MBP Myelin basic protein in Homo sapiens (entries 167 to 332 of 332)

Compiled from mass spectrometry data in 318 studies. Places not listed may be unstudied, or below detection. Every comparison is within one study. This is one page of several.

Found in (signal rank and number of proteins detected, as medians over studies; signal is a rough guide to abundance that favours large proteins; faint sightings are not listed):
• H441 cells: rank 5000 of 7700 (2 studies, 4800 to 5100)
• Huh7 cells: rank 5400 of 9000 (2 studies, 3700 to 7100)
• urothelial cells: rank 5000 of 7500 (1 study)
• iPSC-derived retinal pigment epithelium: rank 5000 of 7600 (1 study)
• TT cells: rank 5200 of 8100 (1 study)
• urothelial cells (Homo sapiens with BK polyomavirus): rank 5000 of 7500 (1 study)
• DLD-1 cells: rank 5600 of 9300 (2 studies, 5500 to 5600)
• SW620 cells: rank 4900 of 7200 (1 study)
• leukemic stem/progenitor cells: rank 5200 of 7800 (1 study)
• HT-29 cells: rank 5800 of 9400 (2 studies)
• A-498 cells: rank 5100 of 7400 (1 study)
• LS180 cells: rank 6400 of 11000 (1 study)
• lymphoma cell lines: rank 6200 of 9100 (1 study)
• MDA-MB-468 cells: rank 6800 of 11000 (1 study)

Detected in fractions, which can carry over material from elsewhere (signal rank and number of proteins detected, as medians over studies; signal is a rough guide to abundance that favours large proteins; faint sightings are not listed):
• spinal cord, synaptoneurosomes: rank 1 of 5500 (1 study)
• hippocampus, RIPA buffer extract: rank 1 of 4200 (1 study)
• hippocampus, extracellular vesicles: rank 1 of 870 (1 study)
• cerebral cortex, synaptosomes: rank 1 of 840 (1 study)
• prefrontal cortex, extracellular vesicles: rank 1 of 820 (1 study)
• subventricular zone, extracellular matrix: rank 1 of 700 (1 study)
• brain white matter, myelin: rank 5 of 4600 (1 study)
• frontal cortex, aggregate-depleted supernatant: rank 3 of 1500 (1 study)
• caudate nucleus, extracellular vesicles: rank 3 of 840 (1 study)
• substantia nigra, neuromelanin granules: rank 5 of 1800 (1 study)
• hippocampus, extracellular matrix: rank 3 of 500 (1 study)
• cerebral cortex, synaptoneurosomes: rank 12 of 5400 (1 study)
• white matter, extracellular vesicles: rank 12 of 3500 (1 study)
• cerebral cortex, insoluble fraction: rank 9 of 1200 (1 study)
• brain, sarkosyl-insoluble fraction: rank 14 of 2500 (1 study)
• cerebral cortex, microvessels: rank 24 of 6100 (1 study)
• substantia nigra, synaptosomes: rank 11 of 1100 (1 study)
• spinal cord, insoluble fraction: rank 10 of 690 (1 study)
• frontal cortex, sarkosyl-insoluble fraction: rank 16 of 1400 (2 studies, 10 to 23)
• hippocampus, lysis buffer extract: rank 32 of 4300 (1 study)
• parietal cortex, extracellular matrix: rank 13 of 590 (1 study)
• middle frontal gyrus, membranes: rank 24 of 1700 (1 study)
• brain, extracellular matrix: rank 21 of 1200 (1 study)
• brain, total lysate: rank 23 of 1100 (1 study)
• brain microvessels, microvessels: rank 29 of 1600 (1 study)
• substantia nigra pars compacta, neuromelanin granules: rank 25 of 1200 (1 study)
• glioblastoma CUSA fluid, <10 kDa fraction: rank 6 of 57 (1 study)
• frontal cortex, extracellular matrix: rank 24 of 900 (1 study)
• prefrontal cortex, extracellular matrix: rank 18 of 350 (1 study)
• angular gyrus, Sarkosyl-soluble fraction: rank 88 of 4000 (1 study)
• cerebellum, extracellular matrix: rank 29 of 390 (1 study)
• angular gyrus, sarkosyl-insoluble fraction: rank 150 of 7500 (1 study)
• frontal cortex, high-speed pellet: rank 67 of 1100 (1 study)
• cerebral cortex, sarkosyl-insoluble fraction: rank 100 of 1800 (1 study)
• brain, extracellular vesicles: rank 120 of 2400 (2 studies, 39 to 200)
• prefrontal cortex, large extracellular vesicles: rank 120 of 1100 (1 study)
• Brodmann area 39 cortex, sarkosyl-insoluble fraction: rank 140 of 1200 (1 study)
• prefrontal cortex, small extracellular vesicles: rank 120 of 510 (1 study)
• cingulate gyrus, sarkosyl-insoluble fraction: rank 200 of 1100 (1 study)
• retina, lysis buffer extract: rank 470 of 4400 (1 study)
• MDA-MB-231 cells, membranes: rank 630 of 4300 (1 study)
• P493-6 cells, membranes: rank 550 of 2700 (1 study)
• MDA-MB-231 cells, extracellular vesicles: rank 510 of 2000 (1 study)
• retina, RIPA buffer extract: rank 860 of 4600 (1 study)
• neuroblastoma xenograft, plasma membrane: rank 1000 of 4500 (1 study)
• A549 cells, early endosomes (Homo sapiens with Influenza A virus): rank 1700 of 7400 (1 study)
• A549 cells, late endosomes (Homo sapiens with Influenza A virus): rank 1700 of 7200 (1 study)

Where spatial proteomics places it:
• plasma membrane (UniProt gives myelin membrane and nucleus): SGBS preadipocytes, THP-1 cells, A549 cells
• plasma membrane: CFBE41o- cells

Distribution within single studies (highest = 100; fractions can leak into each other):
• upper aerodigestive tract cancer cell lines 100, endometrium cancer cell lines 88, haematopoietic and lymphoid cancer cell lines 88, pancreas cancer cell lines 88, down to central nervous system cancer cell lines 11
• HCC70 cells 100, HCC1954 cells 59, HCC1937 cells 43, HCC1569 cells 37, down to SK-BR-3 cells 15
• HCC1143 cells 100, HCC38 cells 58, BT-20 cells 40, SUM149PT cells 38, down to T47D cells 12
• MDA-MB-231 cells 100, HCC1599 cells 75, MDA-MB-468 cells 65, HCC1937 cells 55, down to MDA-MB-453 cells 31
• SK-MEL-1 cells 100, G-361 cells 86, SH-4 cells 76, SK-MEL-3 cells 31, down to A375 cells 22
• TALL-104 cells 100, DND-41 cells 72, COG-LL-402h cells 58, CCRF-HSB-2 cells 57, down to MOLT-3 cells 8
• CAL-33 cells 100, Jurkat cells 19
• A431 cells 100, NCI-H1975 cells 26, SK-MEL-2 cells 26, BLM cells 21, down to Jurkat cells 13
• fractions of MDA-MB-231 cells: small extracellular vesicles 100, motile vesicles 24, large extracellular vesicles 21, blebbisomes 18

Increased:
• FACS-purified hCD45+ hCD33+ leukemic blasts from acute myeloid leukemia; second-passage xenograft vs primary sample: quantified only in Xenograft P2 (n=5)
• extracellular vesicles isolated from human amniotic fluid; term vs second trimester gestation: 1.8× (n=6)
• human CD4+ T cells infected in vitro with wild-type HIV-1; tazemetostat vs DMSO, wild-type HIV-1 infection: 1.7× (n=6)
• FACS-sorted erythroid cells from in vitro differentiation of human CD34+ hematopoietic stem and progenitor cells; orthochromatic stage vs polychromatophilic stage: 1.9× (n=4)
• human HCT116 colorectal cancer cells; BRG1 knockout after 8 months vs early time point: 1.7× (n=2)
• human HMC3 microglial cells; Torin2 (24 h) vs DMSO: 1.6× (n=3)
• human Huh7 hepatoma cells; 10 mM FAC with copper vs untreated: 1.8× (n=4)
• induced hepatocytes differentiated from human iPSCs in culture vs human induced pluripotent stem cells; induced hepatocytes vs iPSCs, both control: 1.5× (n=5)
• human induced pluripotent stem cells differentiated into keratinocytes in culture; day 17 of differentiation vs day 0: 1.9× (n=5)
• human induced pluripotent stem cells differentiated into keratinocytes in culture; passage 0 vs day 17 of differentiation: 2.4× (n=5)
• human Ff-I01 iPSCs differentiated into hepatocyte-like cells in 2D culture; day 7 of differentiation vs day 0 iPSCs: 3.7× (n=3)
• human Ff-I01 iPSCs differentiated into hepatocyte-like cells in 2D culture; day 9 of differentiation vs day 0 iPSCs: 4.1× (n=3)
• human Ff-I01 iPSCs differentiated into hepatocyte-like cells in 2D culture; day 11 of differentiation vs day 0 iPSCs: 5.1× (n=3)
• human Ff-I01 iPSCs differentiated into hepatocyte-like cells in 2D culture; day 13 of differentiation vs day 0 iPSCs: 8.1× (n=3)
• human Ff-I01 iPSCs differentiated into hepatocyte-like cells in 2D culture; day 21 of differentiation vs day 0 iPSCs: 6.7× (n=3)
• human JMSU1 bladder cancer cells; erdafitinib-resistant vs parental: 2.2× (n=3)
• human LNCaP cells grown in charcoal-stripped serum medium; 10 nM R1881 vs ethanol vehicle: 1.6× (n=3)
• human MDA-MB-231 triple-negative breast cancer cells; radioresistant vs parental (radiosensitive): 3.7× (n=3)
• human THP-1 cells; Semliki Forest virus infection vs mock: 1.9× (n=4)
• PMA-differentiated human THP-1 macrophages vs human THP-1 cells; PMA-differentiated M0 macrophages vs undifferentiated THP-1 monocytes: 1.9× (n=3)
• human VL-17A cells (HepG2 derivative overexpressing alcohol dehydrogenase and CYP2E1); 100 mM ethanol for 48 h vs untreated: 1.6× (n=5)

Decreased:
• primary B cells isolated from human peripheral blood and cultured; EBV infection (4 days) vs uninfected: 1.5× (n=3)
• primary B cells isolated from human peripheral blood and cultured; EBV infection (7 days) vs uninfected: 1.4× (n=3)
• surgically resected breast tissue from patients with triple-negative breast cancer; triple-negative breast tumor vs matched adjacent non-tumor tissue: 5.4× (n=9)
• brain microvessels isolated from post-mortem human cortex; development group (neonates and infants) vs children and adults: 48× (n=10)
• adipocytes differentiated in culture from stromal vascular fraction cells of human subcutaneous adipose tissue; rosiglitazone vs solvent control: 4× (n=7)
• embryoid bodies differentiated from human hi12 iPSCs vs human hi12 induced pluripotent stem cells; embryoid bodies vs iPSCs: 13× (n=3)
• human HL-60 acute myeloid leukemia cells; venetoclax-azacitidine resistant subline vs parental: 2.7× (n=4)
• proliferative early-passage human IMR90 lung fibroblasts; serum starvation (0.01% FBS, 1 day) vs complete medium: quantified only in untreated (n=3)
• human induced pluripotent stem cells 201B7 vs human dermal fibroblasts HDF1388 in culture; iPSC 201B7 vs parental dermal fibroblasts: 2.8× (n=3)
• human K029A melanoma cells; chronic BRAF-inhibitor resistant vs parental, both DMSO-treated: 29× (n=3)
• IL-2 expanded human MAIT cells isolated from blood and cultured; stimulation (anti-CD3/CD28, IL-12, IL-18, 18 h) vs IL-2 only: 1.9× (n=4)
• human MOLM-14 acute myeloid leukemia cells; 100 nM crenolanib vs DMSO control: 2.5× (n=3)
• in vitro polarized macrophages derived from blood monocytes of healthy donors; M1 polarization (LPS + IFN-gamma) vs M2 polarization (IL-4 + IL-13): 3.4× (n=3)
• human NCI-H929 multiple myeloma cells; KANSL2 overexpression vs empty-vector control: 1.5× (n=4)
• membrane proteins enriched by Triton X-114 phase separation from human P493-6 cells; 100 nM IMP1088 for 18 h vs DMSO: 6× (n=4)
• human pancreatic ductal adenocarcinoma cells; sotorasib (5 days) vs DMSO: 1.7× (n=3)
• full-thickness skin biopsies from leg wounds of healthy older adults; 2 days after wounding vs 1 day after wounding: 2.2× (n=14)
• full-thickness skin biopsies from leg wounds of healthy older adults; 7 days after wounding vs 1 day after wounding: 2.3× (n=14)
• human SU-DHL-6 diffuse large B cell lymphoma cells; DOT1L inhibitor plus EZH2 inhibitor vs DMSO: 8.7× (n=4)
• human SW1222 colorectal cancer cells; hypoxia vs normoxia, both at pH 6.4: 2× (n=3)
• human SW620 colorectal adenocarcinoma cells vs human SW480 colorectal adenocarcinoma cells; SW620 vs SW480 cells: 1.9× (n=3)
• PMA-differentiated human THP-1 macrophages; MVA infection with cytosine arabinoside (12 h) vs mock-infected (12 h): 1.3× (n=2)
• human U1 promonocytic cells latently infected with HIV-1; DON vs untreated: 1.4× (n=3)
• human U1 promonocytic cells latently infected with HIV-1; DON plus prostratin vs untreated: 1.4× (n=3)
• human U937 promonocytic cells; DON vs untreated: 1.7× (n=3)
• human U937 promonocytic cells; DON plus prostratin vs untreated: 1.6× (n=3)
• human UM-Chor1 chordoma cells expressing Cas9; TBXT-inhibiting DARPin D4 vs control DARPin E3_5, both with non-targeting sgRNA: 1.7× (n=3)

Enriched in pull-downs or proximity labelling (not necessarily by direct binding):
• PhastID proximity-labeling streptavidin pull-downs from human A549 cells; wild-type KRAS PhastID pull-down vs no-bait control: quantified only in KRAS WT bait (n=3)
• pull-downs from human HEK293T cells transfected with Flag-TurboID fusion constructs; MBP-Flag-TurboID pull-down vs Flag-TurboID alone: quantified only in MBP bait (n=3)
• pull-downs from human HEK293T cells transfected with Flag-TurboID fusion constructs; uncharged MBP-Flag-TurboID pull-down vs Flag-TurboID alone: quantified only in MBP-Cit bait (n=3)
• anti-His pull-downs from human HEK293T Flp-In T-REx cells after DSP cross-linking and digitonin lysis; AFG3L2-His pull-down vs cells without His-tagged bait: 2.8× (n=4)

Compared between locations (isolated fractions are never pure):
• extracellular vesicles isolated by density gradient from postmortem brain tissue of individuals with Alzheimer's disease; density fraction 4 (endo-lysosomal-enriched EVs) vs fraction 1 (plasma membrane-enriched EVs): 6.9× lower (n=8)
• extracellular vesicles isolated by density gradient from postmortem brain tissue of individuals with Alzheimer's disease; density fraction 7 (mitochondria-enriched EVs) vs fraction 4 (endo-lysosomal-enriched EVs): 1.8× lower (n=8)
• extracellular vesicles isolated by density gradient from postmortem brain tissue of individuals with Alzheimer's disease; density fraction 8 vs fraction 1: 6.9× lower (n=5)
• Homo sapiens; artery vs adjacent parenchyma, non-demented control: 6.5× lower (n=4)
• cortical brain tissue of healthy adult humans; isolated cerebral vessels vs bulk cortical tissue: 15× lower (n=4)
• laser-microdissected epithelial cells from human fallopian tube lesions and high-grade serous carcinoma; FOXJ1-positive vs FOXJ1-negative epithelium: 1.5× higher (n=25)
• Homo sapiens; immortalized HCMEC/D3 cells vs primary HBMVEC: 4.4× higher (n=3)
• extracellular vesicles from human MDA-MB-231 breast cancer cells; MoVes vs small EVs: 4× lower (n=3)
• Homo sapiens; islets vs exocrine tissue, non-pregnant: 2.8× higher (n=6)
• Homo sapiens white matter; purified myelin vs white matter homogenate: 2× higher (n=2)
• laser-microdissected formalin-fixed post-mortem human brain tissue; white matter vs cortex in control brain: 9.5× higher (n=3)

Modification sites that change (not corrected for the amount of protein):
• S112 phosphorylation (P02686): human BL-2 Burkitt lymphoma cells; 30 min anti-IgM stimulation vs unstimulated, both with DMSO solvent: 2.1× higher (n=2)
• S112 phosphorylation (P02686): washed blood platelets from healthy adult volunteers; CRP-XL (10 µg/ml, 5 min) vs resting: 3.6× higher (n=5)
• S112 phosphorylation (P02686): human OVCAR5 ovarian cancer cells; cisplatin for 24 h vs untreated, V5 control cells: 2× higher (n=4)
• S112 phosphorylation (P02686): human PANC-1 pancreatic carcinoma cells; vvDD-IL2 vaccinia virus infection vs mock: 1.4× higher (n=4)
• S112 phosphorylation (P02686): human skin-derived mast cells cultured from skin; SCF (8 min) vs untreated: quantified only in SCF 8 min (n=3)
• S112 phosphorylation (P02686): human skin-derived mast cells cultured from skin; SCF (30 min) vs untreated: quantified only in SCF 30 min (n=3)
• S112 phosphorylation (P02686): human skin-derived mast cells cultured from foreskin tissue; SCF (8 min) vs untreated: quantified only in SCF 8 min (n=3)
• S112 phosphorylation (P02686): human skin-derived mast cells cultured from foreskin tissue; SCF (30 min) vs untreated: quantified only in SCF 30 min (n=3)
• S112 phosphorylation (P02686): CMAS knockout THP-1 macrophages stimulated with LPS; lipid-tethered Siglec-9 glycopolypeptide vs vehicle, both with LPS for 5 min: 1.9× higher (n=3)
• S114 phosphorylation (P02686): washed blood platelets from healthy adult volunteers; CRP-XL (10 µg/ml, 5 min) vs resting: 2.5× higher (n=5)
• S141 phosphorylation (P02686): washed blood platelets from healthy adult volunteers; CRP-XL (10 µg/ml, 5 min) vs resting: 1.7× higher (n=5)
• S16 phosphorylation (P02686): human BL-2 Burkitt lymphoma cells; 30 min anti-IgM stimulation vs unstimulated, both with DMSO solvent: 1.3× higher (n=2)
• S19 phosphorylation (P02686): human NCI-H358 lung cancer cells; MRTX1257 (24 h) vs DMSO: 1.5× lower (n=4)
• S19 phosphorylation (P02686): human NCI-H358 lung cancer cells; MRTX1257 (72 h) vs DMSO: 1.7× lower (n=4)
• S19 phosphorylation (P02686): human MIA PaCa-2 pancreatic cancer cells; MRTX1257 (24 h) vs DMSO: 1.4× lower (n=4)
• S19 phosphorylation (P02686): human pluripotent stem cells differentiating into cerebral organoids; 8 days vs 0 min of differentiation: 1.6× lower (n=4)
• S26 phosphorylation (P02686): human A549 cells; HBSS starvation (1 h) vs fed DMEM: 2.6× higher (n=6)
• S26 phosphorylation (P02686): human BL-2 Burkitt lymphoma cells; 30 min anti-IgM stimulation vs unstimulated, both with DMSO solvent: 3.2× higher (n=2)
• S26 phosphorylation (P02686): human Jurkat T cells; activation for 15 min vs unstimulated: 3.9× higher (n=3)
• S26 phosphorylation (P02686): human Jurkat T cells; activation for 18 h vs unstimulated: 3× higher (n=3)
• S36 phosphorylation (P02686): human HCT116 cells; Salmonella infection (30 min) vs uninfected: 1.9× higher (n=3)
• S36 phosphorylation (P02686): human HCT116 cells; Salmonella infection for 2 h vs 30 min: 1.6× lower (n=3)
• S40 phosphorylation (P02686): washed blood platelets from healthy adult volunteers; CRP-XL (10 µg/ml, 5 min) vs resting: 1.5× higher (n=5)
• S40 phosphorylation (P02686): human PANC-1 pancreatic carcinoma cells; vvDD-IL2 vaccinia virus infection vs mock: 1.4× lower (n=4)
• S96 phosphorylation (P02686): human BT-474 cells; 10% serum (10 min) vs untreated: 1.6× lower (n=4)
• S96 phosphorylation (P02686): human HCT116 cells; Salmonella infection (30 min) vs uninfected: 1.8× higher (n=3)
• S96 phosphorylation (P02686): human MCF-7 breast cancer cells; FGF4 (1 h) vs untreated: 2.9× higher (n=3)
• S96 phosphorylation (P02686): human pluripotent stem cells differentiating into cerebral organoids; 8 days vs 0 min of differentiation: 1.4× lower (n=4)
• S96 phosphorylation (P02686): human T24 bladder cancer cells; hypoxia and glucose deprivation vs normoxia and glucose-replete: 1.9× lower (n=3)
• S96 phosphorylation (P02686): CMAS knockout THP-1 macrophages stimulated with LPS; lipid-tethered Siglec-9 glycopolypeptide vs vehicle, both with LPS for 5 min: 1.4× higher (n=3)
• Y148 phosphorylation (P02686): washed blood platelets from healthy adult volunteers; CRP-XL (10 µg/ml, 5 min) vs resting: 1.6× higher (n=5)